Proteins of the adult European perch brain (rows 1–336 of 3025)

Whole brains were taken from mature male European perch (Perca fluviatilis) and homogenised. Their proteins were measured by label-free mass spectrometry. The samples belong to a survey of tissues examined for neurotransmitter signalling.

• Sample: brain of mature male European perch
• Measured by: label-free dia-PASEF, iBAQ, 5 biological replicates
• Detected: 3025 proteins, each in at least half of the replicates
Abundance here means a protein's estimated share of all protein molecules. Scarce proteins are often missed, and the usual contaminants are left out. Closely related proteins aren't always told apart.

1. A0A6A5DVC1, Uncharacterized protein [7.9%]
2. A0A484DAM5, Glyceraldehyde-3-phosphate dehydrogenase [3.1%]
3. PFLUV_G00191480, Superoxide dismutase [2.6%]
4. A0A6A5ET05, Peroxiredoxin-5 [2.3%]
5. A0A6A5DSZ6, Fatty acid-binding protein, brain [2.2%]
6. A0A6A5FD66, Myelin basic protein [2%]
7. PFLUV_G00087590, Apolipoprotein A-II [1.8%]
8. PFLUV_G00220160, Cytochrome c domain-containing protein [1.6%]
9. A0A484BY67, UPAR/Ly6 domain-containing protein [1.6%]
10. A0A6A5DPX3, Gamma-synuclein [1.6%]
11. A0A6A5EMP1, phosphopyruvate hydratase [1.5%]
12. EPR50_G00136340, Ependymin [1.3%]
13. A0A6A5DWS0, Thymosin beta [1.3%]
14. A0A6A5EDS0, Uncharacterized protein [1.3%]
15. PFLUV_G00166630, Thioredoxin [1.2%]
16. A0A6A5FS24, Peroxiredoxin-2 [1.2%]
17. A0A6A5FQV9, Phosphoglycerate mutase [1%]
18. A0A6A5F1U5, Triosephosphate isomerase [1%]
19. PFLUV_G00136170, Serotransferrin [0.99%]
20. A0A6A5EAS3, Peptidyl-prolyl cis-trans isomerase [0.95%]
21. EPR50_G00041650, Vesicle-associated membrane protein 3 [0.95%]
22. PFLUV_G00132650, Cystatin fetuin-A-type domain-containing protein [0.93%]
23. A0A484D8L9, phosphopyruvate hydratase [0.93%]
24. PFLUV_G00191890, Fructose-bisphosphate aldolase [0.9%]
25. PFLUV_G00178600, Globin domain-containing protein [0.89%]
26. A0A6A5EZL3, Glutamine synthetase [0.84%]
27. EPR50_G00173810, V-type proton ATPase subunit G [0.84%]
28. EPR50_G00192730, creatine kinase [0.8%]
29. A0A6A5DWH3, ATP synthase peripheral stalk subunit F6 [0.8%]
30. A0A6A5FKA7, protein deglycase [0.77%]
31. A0A6A5F3N5, thioredoxin-dependent peroxiredoxin [0.76%]
32. A0A6A5F0J0, Complexin-1 [0.74%]
33. A0A6A5E777, Parvalbumin [0.73%]
34. calm, Calmodulin [0.7%]
35. PFLUV_G00160970, Uncharacterized protein [0.68%]
36. A0A484C2D2, ATP synthase subunit beta [0.68%]
37. PFLUV_G00068720, Peptidyl-prolyl cis-trans isomerase [0.66%]
38. A0A6A5F803, V-SNARE coiled-coil homology domain-containing protein [0.65%]
39. A0A6A5ET83, Beta-actin [0.64%]
40. A0A6A5FA73, Apolipoprotein M [0.6%]
41. PFLUV_G00205570, Peptidyl-prolyl cis-trans isomerase [0.59%]
42. A0A6A5F045, Stathmin [0.57%]
43. PFLUV_G00174090, Parvalbumin [0.56%]
44. HSP10, 10 kDa heat shock protein, mitochondrial [0.5%]
45. A0A6A5FDJ0, ATP synthase subunit e, mitochondrial [0.5%]
46. A0A6A5F989, Beta-synuclein [0.48%]
47. A0A6A5F0G6, phosphopyruvate hydratase [0.48%]
48. PFLUV_G00039100, FBA domain-containing protein [0.47%]
49. PFLUV_G00218300, creatine kinase [0.47%]
50. A0A6A5EHI8, Myelin basic protein [0.47%]
51. A0A6A5FNP9, Tubulin polymerization-promoting protein family member 3 [0.47%]
52. A0A6A5FPP2, Parvalbumin [0.47%]
53. A0A6A5FEC2, Triosephosphate isomerase [0.46%]
54. A0A6A5EF66, Fatty acid-binding protein, brain [0.44%]
55. PFLUV_G00165290, Lipocalin/cytosolic fatty-acid binding domain-containing protein [0.42%]
56. PFLUV_G00149460, 60 kDa heat shock protein, mitochondrial [0.4%]
57. A0A6A5F6Z5, ADF-H domain-containing protein [0.39%]
58. PFLUV_G00114250, Cystatin domain-containing protein [0.38%]
59. A0A6A5EUE2, Cytochrome c oxidase subunit [0.36%]
60. A0A6A5ES85, U6 snRNA-associated Sm-like protein LSm3 [0.36%, found in 4 of 5]
61. PFLUV_G00006610, ATP synthase subunit d, mitochondrial [0.35%]
62. A0A484D6X7, peptidylprolyl isomerase [0.35%]
63. PFLUV_G00246070, Globin domain-containing protein [0.35%]
64. A0A484D3T9, Creatine kinase U-type, mitochondrial [0.34%]
65. A0A6A5E598, Ig-like domain-containing protein [0.34%]
66. A0A6A5FCT5, 14-3-3 domain-containing protein [0.33%]
67. A0A6A5EYN3, Cytochrome b-c1 complex subunit 6 [0.33%]
68. PFLUV_G00155310, Fatty acid-binding protein, heart [0.32%]
69. EPR50_G00119880, Pyridoxal kinase [0.32%]
70. EPR50_G00081970, RRM domain-containing protein [0.31%]
71. A0A6A5FBL2, Ig-like domain-containing protein [0.31%]
72. PFLUV_G00053820, Breast carcinoma-amplified sequence 1 [0.3%]
73. A0A6A5E4Q1, Tubulin beta chain [0.3%]
74. A0A6A5E7F4, Mitochondrial import inner membrane translocase subunit [0.29%]
75. A0A6A5E1V0, S100/CaBP-9k-type calcium binding subdomain domain-containing protein [0.29%]
76. PFLUV_G00228740, creatine kinase [0.29%]
77. A0A6A5EEJ3, Uncharacterized protein [0.27%]
78. PFLUV_G00160960, Apolipoprotein M [0.27%]
79. A0A6A5F023, IF rod domain-containing protein [0.26%]
80. A0A6A5FA95, 3-methyl-2-oxobutanoate dehydrogenase (2-methylpropanoyl-transferring) [0.25%]
81. A0A6A5FRR8, Uncharacterized protein [0.25%]
82. A0A484CJB2, Syntaxin-1B [0.24%]
83. PFLUV_G00076870, Dihydropyrimidinase-related protein 2 [0.24%]
84. A0A6A5EC81, Cytochrome c oxidase subunit 5A, mitochondrial [0.24%]
85. PFLUV_G00124020, Rhodanese domain-containing protein [0.23%]
86. A0A484CMU1, Amidohydrolase-related domain-containing protein [0.23%]
87. PFLUV_G00134260, peptidylprolyl isomerase [0.23%, found in 4 of 5]
88. A0A6A5EL56, Prefoldin subunit 4 [0.22%]
89. A0A484DJ06, Uncharacterized protein [0.22%]
90. EPR50_G00010890, Malate dehydrogenase [0.21%]
91. A0A6A5FFK8, Pyruvate kinase [0.21%]
92. A0A6A5EH62, Myosin tail domain-containing protein [0.21%]
93. A0A6A5FGR2, Synaptotagmin [0.21%]
94. A0A484CDB6, Eukaryotic translation initiation factor 5A [0.2%]
95. A0A6A5EZG9, UMP-CMP kinase [0.2%]
96. A0A6A5EBS5, Multifunctional fusion protein [0.19%]
97. A0A6A5F240, Iron-binding zinc finger CDGSH type domain-containing protein [0.19%]
98. A0A6A5FA65, 2-iminobutanoate/2-iminopropanoate deaminase [0.19%]
99. A0A6A5EBS8, Dynein light chain roadblock [0.19%]
100. A0A484DHZ2, Ig-like domain-containing protein [0.19%]
101. PFLUV_G00199360, Amidohydrolase-related domain-containing protein [0.19%]
102. A0A6A5ESN3, AU RNA binding protein/enoyl-CoA hydratase [0.18%]
103. A0A6A5EAK7, Globin domain-containing protein [0.18%]
104. PFLUV_G00175940, Parvalbumin [0.17%]
105. A0A6A5DX22, Casein kinase substrate phosphoprotein PP28 domain-containing protein [0.17%]
106. PFLUV_G00198750, Lipocalin/cytosolic fatty-acid binding domain-containing protein [0.17%]
107. tf, Serotransferrin [0.17%]
108. A0A6A5DRU5, Cystatin domain-containing protein [0.17%]
109. A0A6A5EK76, NADH dehydrogenase [ubiquinone] iron-sulfur protein 6, mitochondrial [0.17%]
110. C3UZX0, Fatty acid binding protein H6 isoform [0.16%]
111. A0A6A5EIE9, Enoyl-CoA hydratase, mitochondrial [0.16%]
112. A0A6A5EP55, DJ-1/PfpI domain-containing protein [0.15%]
113. PFLUV_G00086190, Isochorismatase-like domain-containing protein [0.15%]
114. A0A6A5F0S2, Protein S100 [0.15%]
115. A0A6A5EEF0, Malate dehydrogenase [0.15%]
116. A0A7G9ISA4, Peptidyl-prolyl cis-trans isomerase [0.15%]
117. PFLUV_G00170680, Ig-like domain-containing protein [0.15%]
118. PFLUV_G00093900, Dihydrolipoyl dehydrogenase [0.14%]
119. A0A6A5E892, Complexin-2 [0.14%]
120. A0A484DJW5, Peptidyl-prolyl cis-trans isomerase [0.14%]
121. A0A6A5F6S0, UBX domain-containing protein 1 [0.14%]
122. A0A6A5DXC0, Nucleoside diphosphate kinase B [0.14%]
123. A0A6A5FNZ4, Amidohydrolase-related domain-containing protein [0.14%]
124. A0A6A5EMH4, ATP synthase subunit d, mitochondrial [0.14%]
125. A0A6A5ESM1, Copper transport protein ATOX1 [0.14%]
126. PFLUV_G00246090, Globin domain-containing protein [0.13%]
127. A0A6A5FK27, phosphopyruvate hydratase [0.13%]
128. A0A6A5FLJ0, Guanine nucleotide-binding protein G(I)/G(S)/G(T) subunit beta-1 [0.13%]
129. A0A6A5EL11, Tubulin alpha chain [0.13%]
130. A0A6A5FKX0, Cell division control protein 42 homolog [0.12%]
131. A0A6A5E0E0, Apple domain-containing protein [0.12%]
132. PFLUV_G00138430, Uncharacterized protein [0.12%]
133. A0A6A5F7X0, Cellular retinoic acid-binding protein 1 [0.12%]
134. PFLUV_G00138920, Sodium/potassium-transporting ATPase subunit beta [0.12%]
135. A0A6A5F4R4, Drebrin-like protein [0.12%]
136. PFLUV_G00196430, Ig-like domain-containing protein [0.12%]
137. PFLUV_G00196400, Ig-like domain-containing protein [0.12%]
138. A0A6A5FC14, Metallo-beta-lactamase domain-containing protein [0.12%]
139. A0A484CH60, Rho GDP-dissociation inhibitor 1 [0.11%]
140. A0A6A5EZ62, Peroxiredoxin-6 [0.11%]
141. A0A6A5ETD4, Neurofilament medium polypeptide [0.11%]
142. A0A484CE88, Proteasome subunit beta [0.11%]
143. EPR50_G00195540, Astrocytic phosphoprotein PEA-15 [0.11%]
144. PFLUV_G00084810, ACB domain-containing protein [0.11%]
145. A0A6A5EEG3, ATP synthase subunit e, mitochondrial [0.11%]
146. A0A6A5EK28, Ribulose-phosphate 3-epimerase [0.11%]
147. A0A6A5FBX1, Apolipoprotein M [0.11%]
148. A0A6A5ECW5, L-lactate dehydrogenase [0.11%]
149. PFLUV_G00196480, Ig-like domain-containing protein [0.11%]
150. A0A6A5FML8, Thioredoxin domain-containing protein 17 [0.11%]
151. A0A6A5FAW1, Multifunctional fusion protein [0.11%]
152. A0A6A5EK22, Ras-related C3 botulinum toxin substrate 3 [0.11%]
153. A0A6A5E877, Complexin-1 [0.11%]
154. A0A6A5EA76, Phosphoglycerate mutase [0.11%]
155. A0A6A5E8Z2, peptidylprolyl isomerase [0.1%]
156. A0A6A5FNP3, Clathrin light chain [0.1%]
157. A0A6A5EGA1, Neuronal growth regulator 1 [0.1%]
158. A0A6A5EDI9, Sodium/potassium-transporting ATPase subunit alpha [0.1%]
159. A0A6A5EA89, Lipocalin/cytosolic fatty-acid binding domain-containing protein [0.1%]
160. A0A6A5E7R8, Nucleoside diphosphate kinase [0.1%]
161. A0A6A5F3F3, thiopurine S-methyltransferase [0.099%]
162. A0A6A5E5R5, IF rod domain-containing protein [0.098%]
163. A0A6A5FAX8, Peptidyl-prolyl cis-trans isomerase [0.097%]
164. A0A484C603, small monomeric GTPase [0.097%]
165. A0A484D4D5, peptidylprolyl isomerase [0.096%]
166. A0A6A5DNI6, Cystatin domain-containing protein [0.094%]
167. A0A6A5EEB0, Tetraspanin [0.094%]
168. PFLUV_G00087570, Apolipoprotein C-IV [0.093%]
169. A0A6A5EGU5, Fructose-bisphosphate aldolase [0.091%]
170. A0A6A5F8F6, Proteasome subunit alpha type [0.091%]
171. A0A6A5EM95, Tropomyosin beta chain [0.09%]
172. PFLUV_G00143200, Pyridoxal kinase [0.09%]
173. A0A6A5EBW8, Glycine cleavage system H protein [0.088%]
174. A0A6A5EM51, Microtubule-associated protein [0.086%]
175. EPR50_G00162750, Uncharacterized protein [0.083%]
176. A0A6A5FCJ5, Succinate-semialdehyde dehydrogenase [0.082%]
177. A0A6A5FNV0, Programmed cell death protein 5 [0.082%]
178. A0A6A5E0C6, Proteasome subunit beta [0.081%]
179. A0A6A5EJF3, methylcrotonoyl-CoA carboxylase [0.081%]
180. A0A6A5FLM4, Synapsin IIb [0.08%]
181. A0A6A5FED3, Uncharacterized protein [0.079%]
182. PFLUV_G00050060, peptidyl-tRNA hydrolase [0.079%]
183. A0A484DC86, Transitional endoplasmic reticulum ATPase [0.078%]
184. A0A6A5FPN0, C2 domain-containing protein [0.077%]
185. A0A6A5EPW7, Proteasome subunit alpha type [0.076%]
186. A0A6A5ECR9, Ras-related protein Rab-10 [0.075%]
187. A0A6A5F3B8, Ubiquitin carboxyl-terminal hydrolase [0.075%]
188. A0A6A5DQ91, Parvalbumin [0.075%]
189. A0A6A5FKW7, RRM domain-containing protein [0.074%]
190. PFLUV_G00134800, Phosphotriesterase-related protein [0.074%]
191. A0A6A5E9D6, Pyridoxal kinase [0.073%]
192. A0A6A5EQ91, Prefoldin subunit 1 [0.073%]
193. A0A6A5EGN3, Guanine nucleotide-binding protein subunit gamma [0.073%]
194. A0A6A5FHP8, Uncharacterized protein [0.073%]
195. A0A6A5FCK6, ATP synthase subunit alpha [0.073%]
196. A0A6A5EJB3, SH3 domain-containing protein [0.071%]
197. A0A6A5DS29, Isoaspartyl peptidase/L-asparaginase [0.071%]
198. PFLUV_G00072660, Cytosol aminopeptidase domain-containing protein [0.071%]
199. EPR50_G00175710, Thioredoxin-dependent peroxide reductase, mitochondrial [0.07%]
200. A0A484D567, EF-hand domain-containing protein [0.069%]
201. PFLUV_G00161030, Lipocalin/cytosolic fatty-acid binding domain-containing protein [0.068%]
202. A0A6A5F2Q6, RanBD1 domain-containing protein [0.068%]
203. PFLUV_G00063270, Glutamate receptor [0.068%]
204. A0A6A5E8C8, acetyl-CoA C-acetyltransferase [0.067%]
205. A0A484CI16, Enoyl-CoA delta isomerase 1, mitochondrial [0.067%]
206. A0A484D4Q2, Prostaglandin E synthase 3 [0.067%]
207. A0A6A5F5I2, Midkine [0.067%]
208. A0A6A5FDB8, Succinate dehydrogenase [ubiquinone] flavoprotein subunit, mitochondrial [0.067%]
209. A0A6A5F234, Hypoxanthine phosphoribosyltransferase [0.067%]
210. A0A6A5FJY5, 14-3-3 protein epsilon [0.066%]
211. A0A6A5EGQ1, Protein FAM136A [0.066%]
212. PFLUV_G00126440, peptidylprolyl isomerase [0.064%]
213. PFLUV_G00045610, BRICK1 subunit of SCAR/WAVE actin nucleating complex [0.063%]
214. A0A6A5F8B4, Peptidase M20 dimerisation domain-containing protein [0.063%]
215. A0A484CGB0, Proteasome subunit alpha type [0.063%]
216. PFLUV_G00069290, Hyaluronan and proteoglycan link protein 1 [0.063%]
217. PFLUV_G00171530, Beta-enolase [0.062%]
218. A0A6A5EZH9, Medium-chain specific acyl-CoA dehydrogenase, mitochondrial [0.062%]
219. A0A6A5F932, Cell division control protein 42 homolog [0.062%]
220. A0A6A5EQZ1, Prefoldin subunit 3 [0.061%]
221. PFLUV_G00111280, 14 kDa phosphohistidine phosphatase [0.061%]
222. A0A6A5ELI5, ATP synthase subunit f, mitochondrial [0.06%]
223. A0A6A5ELI9, Enoyl reductase (ER) domain-containing protein [0.06%]
224. A0A6A5FGE6, Tubulin beta chain [0.06%]
225. PFLUV_G00193320, Sodium/potassium-transporting ATPase subunit beta [0.059%]
226. A0A6A5ETY1, Adenylate kinase isoenzyme 1 [0.059%]
227. PFLUV_G00143280, TCTP domain-containing protein [0.057%]
228. A0A6A5F8Q2, Pyruvate kinase [0.057%]
229. A0A6A5FKD9, Small nuclear ribonucleoprotein E [0.057%]
230. A0A6A5FDZ3, Proteasome subunit alpha type [0.056%]
231. EPR50_G00056560, Dihydropyrimidinase-related protein 2 [0.055%]
232. A0A6A5F4W8, K Homology domain-containing protein [0.055%]
233. A0A484CN39, 1-alkyl-2-acetylglycerophosphocholine esterase [0.055%]
234. A0A6A5DUU2, Voltage-dependent anion-selective channel protein 1 [0.054%]
235. PFLUV_G00190990, HMG box domain-containing protein [0.054%]
236. A0A6A5EY51, Nucleosome assembly protein 1-like 4a [0.054%]
237. A0A6A5E8R8, Adenosine 5'-monophosphoramidase HINT1 [0.054%]
238. A0A6A5ED57, Protein C10 [0.054%]
239. A0A484BZS9, small monomeric GTPase [0.053%]
240. A0A6A5E957, Ig-like domain-containing protein [0.053%]
241. PFLUV_G00161070, Lipocalin/cytosolic fatty-acid binding domain-containing protein [0.052%]
242. EPR50_G00085750, GTPase KRas [0.052%]
243. A0A6A5F2T9, Transcription factor BTF3 [0.052%]
244. A0A6A5FNF6, Tropomodulin [0.052%]
245. A0A6A5E206, ATP synthase peripheral stalk subunit F6 [0.052%]
246. A0A6A5ECH4, 40S ribosomal protein S12 [0.052%]
247. A0A6A5DNV8, NADH dehydrogenase [ubiquinone] 1 alpha subcomplex subunit 5 [0.052%]
248. A0A6A5ENF8, IF rod domain-containing protein [0.052%]
249. PFLUV_G00270910, Hemopexin [0.051%]
250. A0A6A5EG52, Glutathione S-transferase rho [0.051%]
251. A0A6A5FIE0, Dynactin subunit 2 [0.05%]
252. A0A484CN51, Ig-like domain-containing protein [0.05%]
253. PFLUV_G00112230, Basigin [0.049%]
254. A0A6A5EZD7, ENTH domain-containing protein [0.049%]
255. A0A6A5EXJ4, Isocitrate dehydrogenase [0.049%]
256. A0A6A5E2R5, Heme-binding protein 2 [0.049%]
257. A0A6A5DWR1, Aconitate hydratase, mitochondrial [0.048%]
258. A0A6A5DSI2, ENTH domain-containing protein [0.048%]
259. A0A484D6S7, CHCH domain-containing protein [0.048%]
260. PFLUV_G00126340, Aspartylglucosaminidase [0.048%]
261. A0A6A5EUH1, Mitochondrial import inner membrane translocase subunit [0.048%]
262. A0A6A5ENW1, Prefoldin subunit 2 [0.047%]
263. PFLUV_G00053220, 3-hydroxyacyl-CoA dehydrogenase type-2 [0.047%]
264. A0A484CI60, Gamma-synuclein [0.047%]
265. A0A6A5F0U3, RRM domain-containing protein [0.047%]
266. A0A6A5F7H2, Pentraxin family member [0.046%]
267. A0A6A5FAI8, FXYD domain-containing ion transport regulator [0.045%]
268. A0A6A5E0I9, Cytochrome c oxidase polypeptide Vb [0.045%]
269. A0A484C4C7, Ig-like domain-containing protein [0.045%]
270. PFLUV_G00086520, C-type natriuretic peptide 1 [0.045%]
271. A0A484CPH1, Septin [0.044%]
272. PFLUV_G00277460, Prothrombin [0.044%]
273. PFLUV_G00242950, UPAR/Ly6 domain-containing protein [0.044%]
274. A0A6A5EUC3, Ribosomal protein L7/L12 C-terminal domain-containing protein [0.044%]
275. A0A6A5DYV9, Ribokinase [0.044%]
276. A0A6A5EAA7, NADH dehydrogenase [ubiquinone] 1 beta subcomplex subunit 4 [0.044%]
277. A0A6A5E4D0, H(+)-transporting two-sector ATPase [0.043%]
278. A0A6A5ES98, Complement component 1 Q subcomponent-binding protein, mitochondrial [0.043%]
279. A0A6A5ESC6, Lactoylglutathione lyase [0.043%]
280. A0A6A5FFB5, Prostaglandin E synthase 3 [0.043%]
281. A0A484CRJ1, NADH dehydrogenase [ubiquinone] iron-sulfur protein 5 [0.042%]
282. A0A6A5EKE9, peptidylprolyl isomerase [0.042%]
283. A0A6A5EP58, N-acetyltransferase domain-containing protein [0.041%]
284. A0A6A5ER33, Solute carrier family 25 member 53 [0.041%]
285. A0A6A5DSG0, Ubiquitin-like domain-containing protein [0.041%]
286. A0A6A5FD52, Transketolase [0.04%]
287. A0A6A5FBT0, Annexin [0.04%]
288. A0A6A5DR86, Reticulon [0.04%]
289. PFLUV_G00162550, BolA-like protein 2 [0.04%]
290. A0A484DPH8, Cytochrome c oxidase subunit 5A, mitochondrial [0.04%]
291. A0A6A5E6X5, 14-3-3 domain-containing protein [0.039%]
292. A0A6A5FHL3, PWWP domain-containing protein [0.039%]
293. PFLUV_G00263180, Uncharacterized protein [0.039%]
294. A0A6A5E7D8, Sodium/potassium-transporting ATPase subunit beta [0.039%]
295. A0A6A5EDV9, Elongation factor 1-beta [0.039%]
296. A0A6A5EJB4, Exonuclease domain-containing protein [0.039%]
297. A0A6A5F9G6, 14-3-3 domain-containing protein [0.039%]
298. A0A6A5FHU2, Sodium/potassium-transporting ATPase subunit alpha [0.038%]
299. A0A6A5F7U8, Protein disulfide-isomerase [0.038%]
300. A0A6A5ES62, DUF1907 domain-containing protein [0.038%]
301. A0A484CU72, Annexin [0.038%]
302. A0A6A5F7B6, Gamma-soluble NSF attachment protein [0.037%]
303. A0A6A5FEP8, Apolipoprotein Eb [0.037%]
304. A0A6A5EQ69, Serine/threonine-protein phosphatase [0.037%]
305. A0A6A5FSA1, Protein disulfide-isomerase [0.037%]
306. A0A484DCL0, methenyltetrahydrofolate cyclohydrolase [0.037%]
307. A0A484C9X0, Superoxide dismutase [0.037%]
308. A0A6A5EU77, Nucleolin [0.037%]
309. A0A4D6CL63, Cytochrome c oxidase subunit 2 [0.037%, found in 4 of 5]
310. A0A484CA32, ATPase inhibitor, mitochondrial [0.037%]
311. A0A6A5E7G2, Paralemmin-1 [0.036%]
312. A0A6A5FG98, Rab GDP dissociation inhibitor [0.036%]
313. A0A6A5F001, Palmitoyl-protein thioesterase 1 [0.036%]
314. A0A6A5EN96, SH3 domain-containing protein [0.036%]
315. A0A484D063, Cystathionine gamma-lyase [0.036%]
316. A0A484CII4, Microtubule-associated protein [0.036%]
317. A0A484D775, USP domain-containing protein [0.036%]
318. A0A484DIL1, Ras-related protein rab7 [0.036%]
319. A0A6A5EUY3, Glial fibrillary acidic protein [0.036%]
320. A0A484DAT1, Synapsin-1 [0.035%]
321. A0A6A5F0I2, Tubulin polymerization-promoting protein [0.035%]
322. A0A6A5DYM8, Aspartyl aminopeptidase [0.035%]
323. A0A6A5E9V7, RRM domain-containing protein [0.035%]
324. A0A6A5F5D2, Tubulin beta chain [0.034%]
325. A0A6A5F7P6, F-actin-capping protein subunit alpha [0.034%]
326. A0A6A5E5P8, Cytochrome c oxidase subunit 5B, mitochondrial [0.034%]
327. A0A6A5EED3, acetyl-CoA C-acetyltransferase [0.033%]
328. A0A484CKP5, Mitochondrial NADH dehydrogenase flavoprotein 1 [0.033%]
329. A0A6A5ECM3, Tubulin alpha chain [0.033%]
330. A0A6A5FIM8, SAP domain-containing protein [0.033%]
331. A0A6A5EKN7, Protein Z, vitamin K-dependent plasma glycoprotein a [0.032%]
332. A0A6A5ELH7, STI1 domain-containing protein [0.032%]
333. A0A6A5FND1, Proteasome subunit beta [0.032%]
334. A0A6A5FEQ0, Adenosylhomocysteinase [0.031%]
335. A0A6A5END0, IF rod domain-containing protein [0.031%]
336. A0A6A5EHY3, Coiled-coil domain-containing protein 6 [0.031%]

The list carries clear nervous-tissue signatures: myelin basic protein, brain fatty acid-binding protein, gamma- and beta-synuclein, complexin-1 and astrocytic glutamine synthetase. Ependymin, a glycoprotein typical of the fish brain, is also prominent. Glycolytic enzymes and antioxidant peroxiredoxins are abundant too, and apolipoproteins and serotransferrin probably reflect blood in the tissue.